Title: Candida albicans RPL25 – Large ribosomal subunit protein uL23 [A0A1D8PPS1]

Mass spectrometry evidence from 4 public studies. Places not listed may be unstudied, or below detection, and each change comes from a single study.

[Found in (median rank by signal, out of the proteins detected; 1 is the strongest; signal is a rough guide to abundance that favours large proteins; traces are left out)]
* cultured cells — rank 110 of 3600 (3 studies, 66 to 140)
* bone marrow-derived macrophages (Mus musculus with Candida albicans) — rank 410 of 9300 (1 study)

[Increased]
* Spider medium vs YNB minimal medium [Candida albicans SC5314 cells]: 1.8-fold (n=4)